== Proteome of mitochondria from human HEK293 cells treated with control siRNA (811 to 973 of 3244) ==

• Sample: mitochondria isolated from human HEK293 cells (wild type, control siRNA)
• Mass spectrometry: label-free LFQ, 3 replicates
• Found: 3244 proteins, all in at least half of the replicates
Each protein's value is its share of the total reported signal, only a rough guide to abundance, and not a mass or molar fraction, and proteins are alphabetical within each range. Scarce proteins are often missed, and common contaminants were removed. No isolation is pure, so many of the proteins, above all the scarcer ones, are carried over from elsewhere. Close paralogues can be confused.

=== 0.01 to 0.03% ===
• ABCB10 (ATP-binding cassette sub-family B member 10, mitochondrial) — annotated in: mitochondrion
• ACSL1 (Long-chain-fatty-acid--CoA ligase 1) — annotated in: mitochondrion and peroxisome
• AKR7A2 (Aflatoxin B1 aldehyde reductase member 2) — annotated in: mitochondrion and Golgi
• ALCAM (CD166 antigen) — annotated in: cell membrane and cell projection
• AP2A1 (AP-2 complex subunit alpha-1) — annotated in: cell membrane and membrane
• APEX1 (DNA repair nuclease/redox regulator APEX1) — annotated in: nucleus and nucleolus
• APP (Amyloid-beta precursor protein) — annotated in: cell membrane and membrane
• ARHGDIA (Rho GDP-dissociation inhibitor 1) — annotated in: cytoplasm
• ASAH1 (Acid ceramidase) — annotated in: lysosome and secreted
• ATAD3B (ATPase family AAA domain-containing protein 3B) — annotated in: mitochondrion
• ATP1B1 (Sodium/potassium-transporting ATPase subunit beta-1) — annotated in: cell membrane and apical cell membrane
• BCKDHB (2-oxoisovalerate dehydrogenase subunit beta, mitochondrial) — annotated in: mitochondrion
• CD63 (CD63 antigen) — annotated in: cell membrane and lysosome
• CDH2 (Cadherin-2) — annotated in: cell membrane and sarcolemma
• CHP1 (Calcineurin B homologous protein 1) — annotated in: nucleus and cytoplasm
• CISD2 (CDGSH iron-sulfur domain-containing protein 2) — annotated in: endoplasmic reticulum and mitochondrion
• CMC1 (COX assembly mitochondrial protein homolog) — annotated in: mitochondrion
• COA4 (Cytochrome c oxidase assembly factor 4 homolog, mitochondrial) — annotated in: mitochondrion
• COX7A2 (Cytochrome c oxidase subunit 7A2, mitochondrial) — annotated in: mitochondrion
• CSRP2 (Cysteine and glycine-rich protein 2) — annotated in: nucleus
• CTSL (Procathepsin L) — annotated in: lysosome and apical cell membrane
• CTSZ (Cathepsin Z) — annotated in: lysosome
• DAD1 (Dolichyl-diphosphooligosaccharide--protein glycosyltransferase subunit DAD1) — annotated in: endoplasmic reticulum
• DAG1 (Dystroglycan 1) — annotated in: secreted and extracellular space
• DARS1 (Aspartate--tRNA ligase, cytoplasmic) — annotated in: cytoplasm and cytosol
• DDRGK1 (DDRGK domain-containing protein 1) — annotated in: endoplasmic reticulum
• DDX21 (Nucleolar RNA helicase 2) — annotated in: nucleus and nucleolus
• DDX39B (Spliceosome RNA helicase DDX39B) — annotated in: nucleus and cytoplasm
• DLG1 (Disks large homolog 1) — annotated in: cell membrane and basolateral cell membrane
• DNAJA1 (DnaJ homolog subfamily A member 1) — annotated in: membrane and cytoplasm
• DTYMK (Thymidylate kinase)
• EEF1B2 (Elongation factor 1-beta)
• EEF1D (Elongation factor 1-delta) — annotated in: nucleus
• EHD1 (EH domain-containing protein 1) — annotated in: recycling endosome membrane and early endosome membrane
• EHD4 (EH domain-containing protein 4) — annotated in: early endosome membrane and recycling endosome membrane
• EMC2 (ER membrane protein complex subunit 2) — annotated in: endoplasmic reticulum
• EPCAM (Epithelial cell adhesion molecule) — annotated in: lateral cell membrane and cell junction
• ERP44 (Endoplasmic reticulum resident protein 44) — annotated in: endoplasmic reticulum
• FKBP10 (Peptidyl-prolyl cis-trans isomerase FKBP10) — annotated in: endoplasmic reticulum
• FKBP4 (Peptidyl-prolyl cis-trans isomerase FKBP4) — annotated in: cytoplasm and cytosol
• FLAD1 (FAD synthase) — annotated in: mitochondrion and cytoplasm
• FTL (Ferritin light chain) — annotated in: cytoplasmic vesicle and autophagosome
• FXN (Frataxin, mitochondrial) — annotated in: mitochondrion and cytoplasm
• G3BP1 (Ras GTPase-activating protein-binding protein 1) — annotated in: cytoplasm and cytosol
• GALNT7 (N-acetylgalactosaminyltransferase 7) — annotated in: Golgi
• GARS1 (Glycine--tRNA ligase) — annotated in: cytoplasm and cell projection
• GCN1 (Stalled ribosome sensor GCN1) — annotated in: cytoplasm
• GFM2 (Ribosome-releasing factor 2, mitochondrial) — annotated in: mitochondrion
• GHITM (Growth hormone-inducible transmembrane protein) — annotated in: mitochondrion
• GLB1 (Beta-galactosidase) — annotated in: lysosome and cytoplasm
• GLO1 (Lactoylglutathione lyase)
• GNAI2 (Guanine nucleotide-binding protein G(i) subunit alpha-2) — annotated in: cytoplasm and cytoskeleton
• GRN (Progranulin) — annotated in: secreted and lysosome
• GRPEL2 (GrpE protein homolog 2, mitochondrial) — annotated in: mitochondrion
• GTPBP3 (5-taurinomethyluridine-[tRNA] synthase subunit GTPB3, mitochondrial) — annotated in: mitochondrion and cytoplasm
• HAGH (Hydroxyacylglutathione hydrolase, mitochondrial) — annotated in: mitochondrion and cytoplasm
• HMOX2 (Heme oxygenase 2) — annotated in: microsome membrane and endoplasmic reticulum
• IDI1 (Isopentenyl-diphosphate Delta-isomerase 1) — annotated in: peroxisome
• KGD4 (Alpha-ketoglutarate dehydrogenase component 4) — annotated in: mitochondrion
• KHDRBS1 (KH domain-containing, RNA-binding, signal transduction-associated protein 1) — annotated in: nucleus and cytoplasm
• KIF5B (Kinesin-1 heavy chain) — annotated in: cytoplasm and cytoskeleton
• KRAS (GTPase KRas) — annotated in: cell membrane and endomembrane system
• KRT18 (Keratin, type I cytoskeletal 18) — annotated in: nucleus and cytoplasm
• LAMTOR1 (Ragulator complex protein LAMTOR1) — annotated in: lysosome and late endosome membrane
• LAMTOR5 (Ragulator complex protein LAMTOR5) — annotated in: lysosome and cytoplasm
• LCP1 (Plastin-2) — annotated in: cytoplasm and cytoskeleton
• LGMN (Legumain) — annotated in: lysosome
• LLGL1 (Lethal(2) giant larvae protein homolog 1) — annotated in: early endosome membrane and Golgi
• LRPAP1 (Alpha-2-macroglobulin receptor-associated protein) — annotated in: rough endoplasmic reticulum lumen and endoplasmic reticulum
• LSS (Lanosterol synthase) — annotated in: endoplasmic reticulum
• MACROD1 (ADP-ribose glycohydrolase MACROD1) — annotated in: nucleus
• MAP1B (Microtubule-associated protein 1B) — annotated in: cytoplasm and cytoskeleton
• MARS1 (Methionine--tRNA ligase, cytoplasmic) — annotated in: cytoplasm and cytosol
• MECR (Enoyl-[acyl-carrier-protein] reductase, mitochondrial) — annotated in: mitochondrion and cytoplasm
• MGST3 (Glutathione S-transferase 3, mitochondrial) — annotated in: mitochondrion
• MICU1 (Calcium uptake protein 1, mitochondrial) — annotated in: mitochondrion
• MLEC (Malectin) — annotated in: endoplasmic reticulum
• MRPL27 (Large ribosomal subunit protein bL27m) — annotated in: mitochondrion
• MRPL48 (Large ribosomal subunit protein mL48) — annotated in: mitochondrion
• MRPL51 (Large ribosomal subunit protein mL51) — annotated in: mitochondrion
• MRPS33 (Small ribosomal subunit protein mS33) — annotated in: mitochondrion
• MRRF (Ribosome-recycling factor, mitochondrial) — annotated in: mitochondrion
• MTARC1 (Mitochondrial amidoxime-reducing component 1) — annotated in: mitochondrion and membrane
• NARS2 (Asparaginyl-tRNA synthetase) — annotated in: mitochondrion
• NCAM1 (Neural cell adhesion molecule 1) — annotated in: cell membrane and secreted
• NDRG1 (Protein NDRG1) — annotated in: cytoplasm and cytosol
• NDUFA12 (NADH dehydrogenase [ubiquinone] 1 alpha subcomplex subunit 12) — annotated in: mitochondrion
• NDUFAF3 (NADH dehydrogenase [ubiquinone] 1 alpha subcomplex assembly factor 3) — annotated in: nucleus and mitochondrion
• NDUFB3 (NADH dehydrogenase [ubiquinone] 1 beta subcomplex subunit 3) — annotated in: mitochondrion
• NDUFB5 (NADH dehydrogenase [ubiquinone] 1 beta subcomplex subunit 5, mitochondrial) — annotated in: mitochondrion
• NDUFS4 (NADH dehydrogenase [ubiquinone] iron-sulfur protein 4, mitochondrial) — annotated in: mitochondrion
• NENF (Neudesin) — annotated in: secreted and extracellular space
• NME4 (Nucleoside diphosphate kinase, mitochondrial) — annotated in: mitochondrion
• NOA1 (Nitric oxide-associated protein 1) — annotated in: mitochondrion
• NPC1 (NPC intracellular cholesterol transporter 1) — annotated in: late endosome membrane and lysosome
• NPEPPS (Puromycin-sensitive aminopeptidase) — annotated in: cytoplasm and cytosol
• NUP155 (Nuclear pore complex protein Nup155) — annotated in: nucleus and nuclear pore complex
• NUP205 (Nuclear pore complex protein Nup205) — annotated in: nucleus and nuclear pore complex
• NUP62 (Nuclear pore glycoprotein p62) — annotated in: nucleus and nuclear pore complex
• OSBPL8 (Oxysterol-binding protein-related protein 8) — annotated in: endoplasmic reticulum and nucleus
• P3H1 (Prolyl 3-hydroxylase 1) — annotated in: endoplasmic reticulum and secreted
• PCBP1 (Poly(rC)-binding protein 1) — annotated in: nucleus and cytoplasm
• PCNA (Proliferating cell nuclear antigen) — annotated in: nucleus
• PFKP (ATP-dependent 6-phosphofructokinase, platelet type) — annotated in: cytoplasm
• PKN2 (Serine/threonine-protein kinase N2) — annotated in: cytoplasm and nucleus
• PLXNB2 (Plexin-B2) — annotated in: cell membrane
• PPP2CA/PPP2CB (Serine/threonine-protein phosphatase 2A catalytic subunit alpha isoform) — annotated in: cytoplasm and nucleus
• PRORP (Mitochondrial ribonuclease P catalytic subunit) — annotated in: mitochondrion
• PTBP1 (Polypyrimidine tract-binding protein 1) — annotated in: nucleus
• PTPN1 (Tyrosine-protein phosphatase non-receptor type 1) — annotated in: endoplasmic reticulum
• PYCR1 (Pyrroline-5-carboxylate reductase 1, mitochondrial) — annotated in: mitochondrion
• QTRT2 (Queuine tRNA-ribosyltransferase accessory subunit 2) — annotated in: cytoplasm and mitochondrion
• RAB35 (Ras-related protein Rab-35) — annotated in: cell membrane and membrane
• RARS2 (Probable arginine--tRNA ligase, mitochondrial) — annotated in: mitochondrion
• RBBP7 (Histone-binding protein RBBP7) — annotated in: nucleus
• RCC1L (RCC1-like G exchanging factor-like protein) — annotated in: mitochondrion
• RPL14 (Large ribosomal subunit protein eL14) — annotated in: cytoplasm
• RPL23 (Large ribosomal subunit protein uL14) — annotated in: cytoplasm
• RPL23A (Large ribosomal subunit protein uL23) — annotated in: cytoplasm and nucleus
• RPL9 (Large ribosomal subunit protein uL6) — annotated in: cytoplasm
• RPS15 (Small ribosomal subunit protein uS19) — annotated in: cytoplasm
• RPS20 (Small ribosomal subunit protein uS10) — annotated in: cytoplasm
• RPS27 (Small ribosomal subunit protein eS27) — annotated in: cytoplasm and nucleus
• RPS7 (Small ribosomal subunit protein eS7) — annotated in: cytoplasm and cytoskeleton
• RPS8 (Small ribosomal subunit protein eS8) — annotated in: cytoplasm and membrane
• RUVBL1 (RuvB-like 1) — annotated in: nucleus and nucleoplasm
• SCARB1 (Scavenger receptor class B member 1) — annotated in: cell membrane and membrane
• SCPEP1 (Retinoid-inducible serine carboxypeptidase) — annotated in: secreted
• SDCBP (Syntenin-1) — annotated in: cell junction and focal adhesion
• SEC61A1 (Protein transport protein Sec61 subunit alpha isoform 1) — annotated in: endoplasmic reticulum
• SEC61B (Protein transport protein Sec61 subunit beta) — annotated in: endoplasmic reticulum
• SEPTIN11 (Septin-11) — annotated in: cytoplasm and cytoskeleton
• SEPTIN2 (Septin-2) — annotated in: cytoplasm and cytoskeleton
• SMIM12 (Small integral membrane protein 12) — annotated in: membrane
• SNX2 (Sorting nexin-2) — annotated in: early endosome membrane and cell projection
• SORBS2 (Sorbin and SH3 domain-containing protein 2) — annotated in: cytoplasm and perinuclear region
• SPCS2 (Signal peptidase complex subunit 2) — annotated in: endoplasmic reticulum
• SPTBN2 (Spectrin beta chain, non-erythrocytic 2) — annotated in: cytoplasm and cytoskeleton
• STX7 (Syntaxin-7) — annotated in: early endosome membrane
• STXBP3 (Syntaxin-binding protein 3) — annotated in: cytoplasm and cytosol
• TARS1 (Threonine--tRNA ligase 1, cytoplasmic) — annotated in: cytoplasm
• TIMM21 (Mitochondrial import inner membrane translocase subunit Tim21) — annotated in: mitochondrion
• TIMM29 (Mitochondrial import inner membrane translocase subunit Tim29) — annotated in: mitochondrion
• TM9SF2 (Transmembrane 9 superfamily member 2) — annotated in: endosome membrane and Golgi
• TMED10 (Transmembrane emp24 domain-containing protein 10) — annotated in: endoplasmic reticulum and Golgi
• TOMM5 (Mitochondrial import receptor subunit TOM5 homolog) — annotated in: mitochondrion
• TOMM7 (Mitochondrial import receptor subunit TOM7 homolog) — annotated in: mitochondrion
• TOP2A (DNA topoisomerase 2-alpha) — annotated in: cytoplasm and nucleus
• TOR1AIP2 (Torsin-1A-interacting protein 2) — annotated in: endoplasmic reticulum and nucleus
• TXNDC12 (Thioredoxin domain-containing protein 12) — annotated in: endoplasmic reticulum
• UBE2I (SUMO-conjugating enzyme UBC9) — annotated in: nucleus and cytoplasm
• UBE2L3/UBE2L5 (Ubiquitin-conjugating enzyme E2 L3) — annotated in: nucleus and cytoplasm
• UQCC2 (Ubiquinol-cytochrome c reductase complex assembly factor 2) — annotated in: mitochondrion
• VAMP3 (Vesicle-associated membrane protein 3) — annotated in: early endosome membrane and recycling endosome membrane
• VAMP8 (Vesicle-associated membrane protein 8) — annotated in: lysosome and early endosome membrane
• VARS2 (Valine--tRNA ligase, mitochondrial) — annotated in: mitochondrion
• XPO1 (Exportin-1) — annotated in: cytoplasm and nucleus
• XRCC5 (X-ray repair cross-complementing protein 5) — annotated in: nucleus and nucleolus
• XRCC6 (X-ray repair cross-complementing protein 6) — annotated in: nucleus and chromosome
• YARS1 (Tyrosine--tRNA ligase, cytoplasmic) — annotated in: cytoplasm and nucleus
• YBEY (Endoribonuclease YbeY) — annotated in: nucleus
• YES1 (Tyrosine-protein kinase Yes) — annotated in: cell membrane and cytoplasm
• YWHAQ (14-3-3 protein theta) — annotated in: cytoplasm